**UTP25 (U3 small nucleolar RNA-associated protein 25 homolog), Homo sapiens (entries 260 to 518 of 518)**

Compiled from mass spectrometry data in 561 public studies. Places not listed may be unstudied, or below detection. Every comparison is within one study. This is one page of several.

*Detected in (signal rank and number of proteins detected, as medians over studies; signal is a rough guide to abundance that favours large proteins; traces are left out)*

* HUVEC — rank 4200 of 8500 (3 studies, 2500 to 5000)
* NB4 cells — rank 3600 of 6000 (1 study)
* cancer-associated fibroblasts — rank 3800 of 6700 (2 studies, 3500 to 4100)
* Huh7 xenograft tumor (Homo sapiens with Mus musculus) — rank 3100 of 4400 (1 study)
* blastocyst — rank 3500 of 5800 (1 study)
* IGROV1 cells — rank 3400 of 5200 (1 study)
* NCI-H1975 cells — rank 4200 of 7900 (1 study)
* QBI-293 cells — rank 3900 of 7000 (1 study)
* mesangial cells — rank 3900 of 6800 (1 study)
* memory T cells — rank 3500 of 5500 (1 study)
* NT2-D1 cells — rank 3300 of 4800 (1 study)
* H4 cells — rank 3400 of 5100 (1 study)
* MAST109 cells — rank 4400 of 8700 (1 study)
* umbilical vein endothelial cells — rank 3700 of 6200 (2 studies, 3600 to 3900)
* H1299 cells — rank 4100 of 7500 (2 studies, 3500 to 4700)
* IMR-90 cells — rank 4100 of 7500 (1 study)
* PNT1A cells — rank 3500 of 5300 (1 study)
* HPNE cells — rank 3300 of 4900 (1 study)
* SaOS-2 cells — rank 4000 of 7000 (1 study)
* MOLT-4 cells — rank 3700 of 6100 (1 study)
* liver sinusoidal endothelial cells — rank 4000 of 6800 (1 study)
* THP-1 cells — rank 3800 of 6100 (6 studies, 2000 to 4900)
* peripheral blood AML blasts — rank 3600 of 5500 (1 study)
* Mono-Mac-6 cells — rank 3800 of 6000 (1 study)
* NIH:OVCAR-3 cells — rank 3400 of 4900 (1 study)
* Ishikawa cells — rank 4100 of 6800 (1 study)
* MCF7 and T47D cells — rank 4200 of 7400 (1 study)
* A549-ACE2 cells (Homo sapiens with Severe acute respiratory syndrome-related coronavirus) — rank 3700 of 5700 (1 study)
* DKFZ-BT40 cells — rank 3700 of 5600 (1 study)
* THP-1 macrophages — rank 3900 of 6300 (2 studies, 3600 to 4300)
* urothelial cells — rank 4300 of 7500 (1 study)
* hESC-derived organoids — rank 4200 of 7200 (1 study)
* LM3 cells — rank 3600 of 5300 (1 study)
* ovarian tumor — rank 4000 of 6400 (1 study)
* ML-2 cells — rank 3800 of 5800 (1 study)
* organotypic epidermis — rank 4100 of 6700 (1 study)
* colon organoids — rank 4400 of 7500 (1 study)
* pericytes — rank 4100 of 6500 (1 study)
* placenta barrier model — rank 4300 of 7000 (1 study)
* SEM cells — rank 4600 of 8100 (1 study)
* urothelial cells (Homo sapiens with BK polyomavirus) — rank 4500 of 7500 (1 study)
* mesenchymal stem cells — rank 4500 of 7500 (1 study)
* peripheral blood mononuclear cells — rank 4000 of 5900 (1 study)
* CD34+ hematopoietic stem/progenitor cells — rank 4300 of 7000 (1 study)
* pericytes (Homo sapiens with Severe acute respiratory syndrome coronavirus 2) — rank 4200 of 6500 (1 study)
* dermal fibroblasts — rank 4200 of 6400 (3 studies, 2300 to 5100)
* AC16 cells — rank 4200 of 6500 (2 studies, 4100 to 4300)
* aortic endothelial cells — rank 4800 of 8600 (1 study)
* hepatic stellate cells — rank 4200 of 6400 (1 study)
* proximal tubular epithelial cells — rank 4200 of 6400 (1 study)
* skin fibroblasts — rank 4500 of 7300 (2 studies, 3600 to 5400)
* pericytes (Homo sapiens with Human immunodeficiency virus 1 with Severe acute respiratory syndrome coronavirus 2) — rank 4200 of 6500 (1 study)
* NCI-H660 cells — rank 5100 of 9500 (1 study)
* brain endothelial cells — rank 4900 of 8500 (1 study)
* exocrine pancreas parenchyma — rank 4100 of 5900 (1 study)
* SKOV3-IP1 cells — rank 4300 of 6300 (1 study)
* NCI-H292 cells — rank 4200 of 6000 (1 study)
* OPM-2 cells — rank 4900 of 8100 (1 study)
* induced neurons — rank 4700 of 7600 (3 studies, 4000 to 5900)
* iPSC-derived cardiac cells — rank 4500 of 6800 (1 study)
* lentoid bodies — rank 5100 of 8700 (1 study)
* A549-hACE2 cells (Homo sapiens with Severe acute respiratory syndrome coronavirus 2) — rank 4500 of 6700 (1 study)
* renal proximal tubular epithelial cells — rank 4800 of 7500 (1 study)
* A549-hACE2 cells — rank 4500 of 6700 (1 study)
* kidney endothelial cells — rank 5100 of 8500 (1 study)
* lung endothelial cells — rank 5100 of 8500 (1 study)
* pancreas — rank 4400 of 6400 (1 study)
* iPSC-derived endothelial cells — rank 4500 of 6700 (1 study)
* metastatic pancreatic ductal adenocarcinoma tumor — rank 4600 of 7000 (1 study)
* lung — rank 5500 of 9800 (2 studies, 4200 to 6800)
* renal proximal tubular epithelial cells (Homo sapiens with BK polyomavirus) — rank 4800 of 7500 (1 study)
* cardiac endothelial cells — rank 5200 of 8400 (1 study)
* leukemic stem/progenitor cells — rank 5100 of 7800 (1 study)
* iPSC-derived neurons — rank 5100 of 7600 (2 studies, 4700 to 5400)
* retinal pigment epithelium — rank 5000 of 7100 (1 study)
* THP-1 macrophages (Homo sapiens with Vaccinia virus) — rank 5000 of 7200 (1 study)
* blood outgrowth endothelial cells — rank 5400 of 8300 (1 study)
* medulloblastoma — rank 5400 of 8200 (1 study)
* medulloblastoma tumor — rank 5400 of 8300 (1 study)
* liver endothelial cells — rank 5700 of 8400 (1 study)
* mammary xenograft tumor (Homo sapiens with Mus musculus) — rank 5600 of 8100 (1 study)
* mobilized peripheral blood CD34+ cells — rank 5700 of 8300 (1 study)
* iPSC-derived dopaminergic neurons — rank 6000 of 8800 (1 study)
* head and neck squamous cell carcinoma tumor — rank 6200 of 9200 (1 study)
* colorectal tumor — rank 7000 of 10000 (1 study)

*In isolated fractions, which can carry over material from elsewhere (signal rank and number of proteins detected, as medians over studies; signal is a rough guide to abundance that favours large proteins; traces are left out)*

* HCT116 cells, nucleoli — rank 160 of 970 (1 study)
* HEK293 cells, chromatin — rank 560 of 4500 (1 study)
* HCT116 cells, nucleus — rank 430 of 2500 (2 studies, 410 to 450)
* Huh7 cells, nucleus — rank 650 of 4200 (1 study)
* U2OS cells, chromatin — rank 730 of 3600 (2 studies, 560 to 900)
* U2OS cells, nucleus — rank 820 of 3100 (1 study)
* HEK293 cells, Sarkosyl-soluble fraction — rank 940 of 3300 (1 study)
* foreskin fibroblasts, nucleus — rank 1200 of 4500 (1 study)
* Huh7 cells, cytoplasm — rank 1700 of 5700 (1 study)
* fibroblasts, nucleus — rank 1900 of 6600 (1 study)
* fibroblasts, nucleus (Homo sapiens with Murine respirovirus) — rank 1900 of 6600 (1 study)

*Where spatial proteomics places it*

* nucleus — U2OS cells, Flp-In 293 cells, SGBS preadipocytes
* nucleolus — HEK293 cells

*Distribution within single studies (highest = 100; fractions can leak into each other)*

* HCC1599 cells 100, HCC2157 cells 63, MDA-MB-468 cells 56, MDA-MB-231 cells 53, down to HCC1937 cells 38
* RKO cells 100, induced pluripotent stem cells 69, HT-29 cells 52
* SKM-1 cells 100, OCI-AML2 cells 88, SIG-M5 cells 85, ME-1 cells 80, down to THP-1 cells 39
* KYSE-270 cells 100, SU.86.86 cells 70, TT cells 37, COR-L24 cells 24
* induced pluripotent stem cells 100, iPSC-derived endothelial cells 21, HUVEC 19
* HCT116 cells 100, HEK293T cells 77, U2OS cells 69, RPE1 cells 56
* HuH-1 cells 100, HepG2 cells 72, PLC/PRF/5 cells 68, HuH-6 cells 66, down to Huh7 cells 21
* SK-MEL-2 cells 100, A431 cells 98, K562 cells 93, Jurkat cells 85, down to MCF7 cells 36
* PANC-1 cells 100, MIA PaCa-2 cells 52, SW1990 cells 49, HPAC cells 46, down to AsPC-1 cells 37
* HuH-1 cells 100, PH5CH-LTm cells 80, PH5CM-LTb1 cells 76, HepG2 cells 72, down to Huh7 cells 21
* fractions of neural stem cells: nucleus 100, whole 28, cytosol 18
* K562 cells 100, MOLM-16 cells 57, NOMO-1 cells 47

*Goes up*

* human 22Rv1 prostate cancer cells; PeS-9 (4 µM, 48 h) vs DMSO vehicle: 1.6x (n=3)
* human A549 cells; NS1 G184R vs NS1 G184 virus (S103/I106 background): 1.7x (n=6)
* human A549 cells; NS1 G184R vs NS1 G184 virus (F103/M106 background): 2.1x (n=6)
* FACS-sorted erythroid cells from in vitro differentiation of human CD34+ hematopoietic stem and progenitor cells; orthochromatic stage vs polychromatophilic stage: 2.8x (n=4)
* laser-microdissected epithelial cells from human fallopian tube lesions and high-grade serous carcinoma; invasive carcinoma vs FOXJ1-negative epithelium: 2.2x (n=6)
* crude chromatin fraction of human HEK293 cells; heat shock vs control: 2.4x (n=3)
* crude chromatin fraction of human HEK293 cells; heat shock followed by recovery vs control: 2.3x (n=3)
* human HFF-1 foreskin fibroblasts; HCMV infection (48 h) vs mock, in wild-type cells: 1.5x (n=4)
* human HFF-1 foreskin fibroblasts; HCMV infection (72 h) vs mock, in wild-type cells: 1.8x (n=4)
* human HFF-1 foreskin fibroblasts; HCMV infection (72 h) vs mock, in ZAP knockout cells: 1.5x (n=4)
* human induced pluripotent stem cells 201B7 vs human dermal fibroblasts HDF1388 in culture; iPSC 201B7 vs parental dermal fibroblasts: 2.1x (n=3)
* human K029A melanoma cells; chronic BRAF-inhibitor resistant vs parental, both DMSO-treated: 1.3x (n=3)
* liver tissue from patients with hepatocellular carcinoma; hepatocellular carcinoma tumor vs adjacent non-tumor tissue: 2.6x (n=124)
* IL-2 expanded human MAIT cells isolated from blood and cultured; stimulation (anti-CD3/CD28, IL-12, IL-18, 18 h) vs IL-2 only: 1.8x (n=4)
* laser-microdissected cells from formalin-fixed prostate tissue of a patient with signet ring cell carcinoma; signet ring carcinoma cells vs non-cancerous epithelial cells: 2.7x (n=3)
* human induced pluripotent stem cell-derived retinal pigment epithelium monolayers; 12 h after enzymatic dissociation vs undissociated monolayer: 1.4x (n=3)
* human induced pluripotent stem cell-derived retinal pigment epithelium monolayers; 48 h after enzymatic dissociation vs undissociated monolayer: 1.5x (n=3)
* in vitro differentiated human SGBS adipocytes; 10 µM TBBPA vs DMSO (8 days): 1.9x (n=4)
* human UM-Chor1 chordoma cells expressing Cas9; TBXT-inhibiting DARPin D4 vs control DARPin E3_5, both with non-targeting sgRNA: 1.5x (n=3)

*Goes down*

* human A549 lung adenocarcinoma cells pre-treated with interferon alpha; RTCB knockout vs non-targeting control, both pre-treated with interferon alpha: 1.6x (n=4)
* human A673 Ewing sarcoma cells with doxycycline-inducible EWSR1-FLI1 shRNA; doxycycline-induced EWSR1-FLI1 knockdown vs untreated: 1.5x (n=3)
* human ASC/TERT1 adipose-derived mesenchymal stem cells carrying an empty vector; osteogenic induction for 14 days vs growth medium (day 0), mock control cells: 2.4x (n=3)
* primary B cells isolated from human peripheral blood and cultured; EBV infection (28 days) vs uninfected: 1.4x (n=3)
* human neural stem cells differentiated in culture for 14 days vs human neural stem cells in culture; 14 days of differentiation (PBS) vs undifferentiated: 2x (n=3)
* human HCC827 lung adenocarcinoma cells; gefitinib-resistant HCC827/GR vs parental HCC827: 1.7x (n=3)
* human HCCLM3 hepatocellular carcinoma cells; TGFB1 (10 ng/mL, 48 h) vs untreated: 1.6x (n=3)
* urea-soluble insoluble fraction of human HEK293 cells transfected with huntingtin exon 1 constructs; Httex1 72Q vs Httex1 16Q: 1.8x (n=3)
* human HEK293T cells; chronic heat stress 39 °C for 4 days vs 37 °C, wild type: 1.8x (n=3)
* human HEK293T cells; chronic heat stress 39 °C for 4 days vs 37 °C, Hsp90α knockout: 2x (n=3)
* human HEK293T cells; chronic heat stress 39 °C for 4 days vs 37 °C, Hsp90β knockout: 2.2x (n=3)
* human HEK293T cells; cysteine-free medium vs complete medium (24 h): 1.8x (n=4)
* human HEK293T cells; MG132 vs DMSO in cysteine-free medium: 1.7x (n=4)
* human HEK293T cells; MLN4924 vs DMSO in cysteine-free medium: 1.9x (n=4)
* human HFFF-TERT telomerase-immortalised foreskin fibroblasts; MVA infection (18 h) vs mock-infected: 1.6x (n=2)
* human HT-1080 fibrosarcoma cells; miR-940 overexpression vs control pre-miR transfection: 2.5x (n=4)
* human imBMEP-A immortalized bone marrow erythroid progenitor cells; day 7 vs day 0 of differentiation: 3.5x (n=8)
* NP-40-insoluble fraction of human IMR90 lung fibroblasts; replicative senescent vs proliferative: 1.8x (n=4)
* NP-40-insoluble fraction of human IMR90 lung fibroblasts; replicative senescent vs proliferative, both ATP-supplemented: 1.7x (n=4)
* NP-40-soluble fraction of human IMR90 lung fibroblasts; replicative senescent vs proliferative: 1.8x (n=4)
* NP-40-soluble fraction of human IMR90 lung fibroblasts; replicative senescent vs proliferative, both ATP-supplemented: 1.5x (n=4)
* total lysate of human IMR90 lung fibroblasts; replicative senescent vs proliferative: 1.6x (n=4)
* proliferative early-passage human IMR90 lung fibroblasts; Inflachromene (5 days) vs untreated: 1.6x (n=3)
* proliferative early-passage human IMR90 lung fibroblasts; DMAG-17 (3 days) vs untreated: 2.7x (n=3)
* proliferative early-passage human IMR90 lung fibroblasts; serum starvation (0.01% FBS, 1 day) vs complete medium: 1.7x (n=3)
* human IMR90 lung fibroblasts; replicative senescence vs proliferative cells: 1.6x (n=4)
* induced hepatocytes differentiated from human iPSCs in culture vs human induced pluripotent stem cells; induced hepatocytes vs iPSCs, both control: 2x (n=5)
* human hiPSC-derived Ngn2-induced neurons vs human hiPSCs; Ngn2-induced neurons (18 days) vs hiPSCs: 7x (n=2)
* human iPSC-derived NGN2-induced glutamatergic neurons; differentiation time point 10 vs time point 1: 3.5x (n=2)
* H9 human embryonic stem cells differentiating into induced neurons by NGN2 induction; day 2 vs day 0 of neuronal differentiation: 1.5x (n=2)
* H9 human embryonic stem cells differentiating into induced neurons by NGN2 induction; day 4 vs day 0 of neuronal differentiation: 1.6x (n=2)
* H9 human embryonic stem cells differentiating into induced neurons by NGN2 induction; day 6 vs day 0 of neuronal differentiation: 2.4x (n=2)
* H9 human embryonic stem cells differentiating into induced neurons by NGN2 induction; day 8 vs day 0 of neuronal differentiation: 2.4x (n=2); this study has 2 more such comparisons
* human iPSC-derived NGN2-induced glial-free excitatory neurons (igNeurons) differentiated from iPSCs; 9 days of differentiation vs undifferentiated iPSCs: quantified only in iPSC day 0 (n=3)
* human iPSC-derived NGN2-induced glial-free excitatory neurons (igNeurons) differentiated from iPSCs; day 40 neurons vs undifferentiated iPSCs: quantified only in iPSC day 0 (n=3)
* human iPSC-derived cells carrying doxycycline-inducible NGN2, cultured feeder-free; day 7 of neuronal induction vs undifferentiated iPSCs: 3x (n=3)
* human iPSC-derived cells carrying doxycycline-inducible NGN2, cultured feeder-free; day 14 of neuronal induction vs undifferentiated iPSCs: 2.9x (n=3)
* human iPSC-derived cardiomyocytes; day 60 vs day 5 of maturation, wild type: 11x (n=3)
* human iPSC-derived endothelial cells vs human induced pluripotent stem cells; iPSC-derived endothelial cells (day 21) vs undifferentiated iPSCs: 3.7x (n=3)
* human induced pluripotent stem cells differentiated into keratinocytes in culture; day 17 of differentiation vs day 0: 2.5x (n=5)
* human KOLF2.1J iPSCs differentiated into neurons in culture; day 3 of neuronal differentiation vs undifferentiated iPSCs: 2.1x (n=5)
* human KOLF2.1J iPSCs differentiated into neurons in culture; day 7 of neuronal differentiation vs undifferentiated iPSCs: 2.1x (n=5)
* human KOLF2.1J iPSCs differentiated into neurons in culture; day 10 of neuronal differentiation vs undifferentiated iPSCs: 2.8x (n=5)
* human KOLF2.1J iPSCs differentiated into neurons in culture; day 14 of neuronal differentiation vs undifferentiated iPSCs: 3.3x (n=5)
* human KOLF2.1J iPSCs differentiated into neurons in culture; day 21 of neuronal differentiation vs undifferentiated iPSCs: 2.8x (n=5)
* human iPSC-derived (KOLF2.1J) neurons differentiated for 21 days; HSV-1 (MOI 1, 5 days) vs mock infection: 1.6x (n=3)
* human Ff-I01 iPSCs differentiated into hepatocyte-like cells in 2D culture; day 11 of differentiation vs day 0 iPSCs: 1.4x (n=3)
* human Ff-I01 iPSCs differentiated into hepatocyte-like cells in 2D culture; day 13 of differentiation vs day 0 iPSCs: 1.8x (n=3)
* human Ff-I01 iPSCs differentiated into hepatocyte-like cells in 2D culture; day 17 of differentiation vs day 0 iPSCs: 1.9x (n=2)
* human Ff-I01 iPSCs differentiated into hepatocyte-like cells in 2D culture; day 21 of differentiation vs day 0 iPSCs: 2.2x (n=3)
* human K562 cells with SNORD127 gene inactivated; PMA vs untreated, in SNORD127-inactivated cells: 1.7x (n=3)
* NP-40-soluble proteins of human K562 cells; heat shock (0 h recovery) vs mock shock: 1.9x (n=3)
* NP-40-soluble proteins of human K562 cells; heat shock (1 h recovery) vs mock shock: 1.7x (n=3)
* NP-40-soluble proteins of human K562 cells; heat shock (2 h recovery) vs mock shock: 1.7x (n=3)
* NP-40-soluble proteins of human K562 cells; heat shock (3 h recovery) vs mock shock: 1.6x (n=3)
* human LNCaP cells grown in charcoal-stripped serum medium; 10 nM R1881 vs ethanol vehicle: 1.9x (n=3)
* human LUHMES cells differentiated towards neurons in culture; day 15 of differentiation vs day 0, wild type: 6.3x (n=3)
* human MCF10A cells; TGF-β1 (10 days) vs untreated: 1.4x (n=2)
* human MCF7 breast cancer cells; long-term estrogen-deprived (LTED) vs parental, both serum-starved and unstimulated: 2.1x (n=3)
* human MCF7 breast cancer cells; long-term estrogen-deprived (LTED) cells in their own estrogen-free medium vs parental cells in normal medium: 2.4x (n=3)
* human MCF7 breast cancer cells; long-term estrogen deprivation vs parental regular medium: 2.4x (n=3)
* human MDA-MB-231 breast cancer cells; palbociclib (7 days) vs DMSO, in serum-containing medium: 2x (n=2)
* human MDA-MB-231 breast cancer cells; palbociclib (7 days) vs DMSO, serum-free medium for the last 24 h: 1.5x (n=3)
* human MDA-MB-231 breast cancer cells; actinomycin D (18 h) vs untreated: 1.9x (n=5)
* human MDA-MB-231 breast cancer cells; BMH-21 (18 h) vs untreated: 1.5x (n=5)
* human OV231 ovarian cancer cells; wheldone (1 µM, 24 h) vs DMSO: 1.7x (n=3)
* human OVCAR3 ovarian cancer cells; wheldone (1 µM, 24 h) vs DMSO: 1.5x (n=3)
* human PANC-1 pancreatic cancer cells; RMC-7977 (168 h) vs DMSO: 1.5x (n=3)
* human PaTu-8902 pancreatic cancer cells; 500 nM brequinar (7 days) vs DMSO: 2x (n=3)
* human PaTu-8902 pancreatic cancer cells; 5 uM brequinar (7 days) vs DMSO: 2.8x (n=3)
* human PaTu-8988T pancreatic cancer cells; 5 uM brequinar (24 h) vs DMSO: 1.5x (n=3)
* human PC3 prostate cancer cells vs human RWPE-1 benign prostate epithelial cells; PC3 prostate cancer cells vs benign RWPE-1 cells, both in MEM: 1.6x (n=3)
* human ReNcell neural stem cells differentiated into neurons; day 3 vs day 0 of neuronal induction, 2D culture: 2.6x (n=2)
* human ReNcell neural stem cells differentiated into neurons; day 8 vs day 0 of neuronal induction, 2D culture: 2.8x (n=2)
* human ReNcell neural stem cells differentiated into neurons; day 18 vs day 0 of neuronal induction, 2D culture: 2.6x (n=2)
* human ReNcell neural stem cells differentiated into neurons; day 3 vs day 0 of neuronal induction, 3D culture: 2x (n=2); this study has 2 more such comparisons
* human RPE1 cells arrested in G1 with palbociclib; palbociclib 6 days vs 2 days: 1.6x (n=3)
* human RPE1 cells arrested in G1 with palbociclib; palbociclib alone (enlarged) vs palbociclib plus Torin1 for 6 days: 1.6x (n=3)
* human RPE1 cells arrested in G1 with palbociclib; enlarged cells vs contact-inhibited cells, both in palbociclib for 6 days: 1.4x (n=3)
* human SEM B-cell acute lymphoblastic leukemia cells carrying an auxin-inducible degron on CTCF; CTCF degradation by IAA (48 h) vs untreated: 1.4x (n=3)
* human SH-SY5Y neuroblastoma cells; retinoic acid (7 days) vs vehicle: quantified only in vehicle 7 d (n=3)
* human SH-SY5Y neuroblastoma cells; differentiated vs undifferentiated, wild type: 2.9x (n=3)
* human SH-SY5Y neuroblastoma cells; retinoic acid in 10% FBS for 6 days vs undifferentiated: 1.9x (n=3)
* human SH-SY5Y neuroblastoma cells; retinoic acid then retinoic acid plus TPA in 10% FBS for 6 days vs undifferentiated: 1.9x (n=3)
* human SH-SY5Y neuroblastoma cells; retinoic acid in 3% FBS for 6 days vs undifferentiated: 2x (n=3)
* human SH-SY5Y neuroblastoma cells; retinoic acid then retinoic acid plus TPA in 3% FBS for 6 days vs undifferentiated: 1.8x (n=3)
* human pluripotent stem cells differentiating into cerebral organoids; 8 days vs 0 min of differentiation: 1.4x (n=4)
* PMA-differentiated human THP-1 macrophages; MVA infection (4 h) vs mock-infected (4 h): 1.4x (n=2)
* PMA-differentiated human THP-1 macrophages; MVA infection (12 h) vs mock-infected (12 h): 1.7x (n=2)
* PMA-differentiated human THP-1 macrophages; MVA infection with cytosine arabinoside (12 h) vs mock-infected (12 h): 1.6x (n=2)
* human U937 promonocytic cells; DON vs untreated: 1.3x (n=3)
* human U937 promonocytic cells; DON plus prostratin vs untreated: 1.4x (n=3)
* human WI-38 fibroblast cells; aging vs control: 2.2x

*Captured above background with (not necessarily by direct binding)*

* immunoprecipitates from human chronic lymphocytic leukemia cells vs immunoprecipitates from human B-cell lysates; TCL1A antibody pull-down vs IgG isotype control: quantified only in CLL TCL1A IP (n=3)
* anti-V5 pull-downs from human COV318 ovarian cancer cells; V5-CT45 pull-down vs V5 alone: quantified only in COV318 V5-CT45 (n=3)
* streptavidin pull-downs of mitochondrial fractions from human cultured cells expressing TurboID (BF) fusions; ATP5A pull-down vs mitochondrial-targeted control, empty vector, DMSO: 2.2x (n=3)
* anti-FLAG pull-downs from human DU145 cells; SpCas9-Flag pull-down vs negative control pull-down: 2.8x (n=3)
* BioID streptavidin pull-downs of BirA*-ARGLU1 from human Flp-In T-REx 293 cells vs streptavidin pull-downs of BirA* control from human Flp-In T-REx 293 cells; BirA*-ARGLU1 pull-down vs BirA* alone, both vehicle-treated: quantified only in ARGLU1 vehicle (n=2)
* streptavidin pull-downs of BioID-labelled proteins from human Flp-In T-REx 293 cells; PIH1D1 BioID vs EGFP BioID, with FBS: quantified only in PIH1D1 FBS (n=3)
* streptavidin pull-downs of BioID-labelled proteins from human Flp-In T-REx 293 cells; PIH1D1 BioID vs EGFP BioID, starvation: quantified only in PIH1D1 starved (n=3)
* streptavidin pull-downs of BioID-labelled proteins from human Flp-In T-REx 293 cells; RPAP3 BioID vs EGFP BioID, with FBS: quantified only in RPAP3 FBS (n=3)
* streptavidin pull-downs of BioID-labelled proteins from human Flp-In T-REx 293 cells; RPAP3 BioID vs EGFP BioID, starvation: quantified only in RPAP3 starved (n=3); this study has 2 more such comparisons
* biotinylated DNA pull-downs from nuclear extracts of human glioblastoma stem cells; IQGAP3 promoter region 1 DNA pull-down vs control pull-down: 16x (n=2)
* biotinylated DNA pull-downs from nuclear extracts of human glioblastoma stem cells; IQGAP3 promoter region 2 DNA pull-down vs control pull-down: 13x (n=2)
* pull-downs with recombinant K57A-Rlig1 from lysates of human HEK293 Rlig1-knockout cells vs pull-downs with beads alone from lysates of human HEK293 Rlig1-knockout cells; K57A-Rlig1 pull-down vs bead control, unstressed cells: quantified only in K57A-Rlig1 (n=3)
* pull-downs with recombinant AMP-Rlig1 from lysates of human HEK293 Rlig1-knockout cells vs pull-downs with beads alone from lysates of human HEK293 Rlig1-knockout cells; AMP-Rlig1 pull-down vs bead control, menadione-treated cells: quantified only in AMP-Rlig1 (n=3)
* pull-downs with recombinant K57A-Rlig1 from lysates of human HEK293 Rlig1-knockout cells vs pull-downs with beads alone from lysates of human HEK293 Rlig1-knockout cells; K57A-Rlig1 pull-down vs bead control, menadione-treated cells: quantified only in K57A-Rlig1 (n=3)
* human 293T cells; organic solvent extraction followed by Ti4+-IMAC capture vs total cell lysate: 17x (n=3)
* human 293T cells; organic solvent extraction of cross-linked nucleic acid-protein complexes vs total cell lysate: 4.2x (n=3)
* anti-FLAG pull-downs from human HEK293T cells; FLAG-USP19 pull-down vs FLAG-MXRA8 pull-down: quantified only in USP19 bait (n=4)
* His6-tagged bait pull-downs on m-IMAC columns from human MCF-7 cell lysate; His6-Max pull-down vs His6-GFP control pull-down: 5.8x (n=3, technical repeats)
* anti-V5 pull-downs from human OVCAR5 ovarian cancer cells; V5-CT45 pull-down vs V5 alone: quantified only in OVCAR5 V5-CT45 (n=3)

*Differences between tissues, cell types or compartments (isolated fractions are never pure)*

* Homo sapiens CD4+ T cells; nucleus vs cytosol, resting cells: 3.3x higher (n=3)
* Homo sapiens cultured cells; nucleus vs cytoplasm in mock-infected cells: 15x higher (n=4)
* laser-microdissected epithelial cells from human fallopian tube lesions and high-grade serous carcinoma; FOXJ1-positive vs FOXJ1-negative epithelium: 1.7x lower (n=25)
* Homo sapiens; fibroblasts vs iPSCs: 1.4x lower (n=3)
* Homo sapiens foreskin fibroblasts; nuclear vs cytoplasmic fraction, mock-infected: 4.2x higher (n=3)
* Homo sapiens; HCT116 vs HCT15 cells, both with BSA vehicle: 1.8x higher (n=6)
* Homo sapiens HEK293F cells; nuclear fraction vs cytoplasmic fraction: 6.2x higher (n=4)
* Homo sapiens; HUVECs vs iPSCs: 4.2x lower (n=3)
* Homo sapiens; hiPS cells vs HEK293 cells, both carrying inducible KRAB-dCas9: 2.2x lower (n=3)
* human neural stem cells; nucleus vs whole cell input: 3.7x higher (n=4)
* human neural stem cells; nucleus vs cytosol: 5.6x higher (n=4)
* Homo sapiens; RKO cells vs iPSCs: 1.5x higher (n=3)

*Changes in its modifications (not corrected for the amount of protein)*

* S10 phosphorylation (Q68CQ4): human BL-2 Burkitt lymphoma cells; 30 min anti-IgM stimulation vs unstimulated, both with DMSO solvent: 2.3x higher (n=2)
* S10 phosphorylation (Q68CQ4): human BT-474 cells; 10% serum (10 min) vs untreated: 28x higher (n=4)
* S10 phosphorylation (Q68CQ4): human cardiac myocytes (HCM) in culture; 10% serum (10 min) vs untreated: 19x higher (n=4)
* S10 phosphorylation (Q68CQ4): human DLD-1 cells; 10% serum (10 min) vs untreated: 40x higher (n=4)
* S10 phosphorylation (Q68CQ4): human HaCaT cells; 10% serum (10 min) vs untreated: 27x higher (n=4)
* S10 phosphorylation (Q68CQ4): human ML-1 cells; 10% serum (10 min) vs untreated: 9.3x higher (n=4)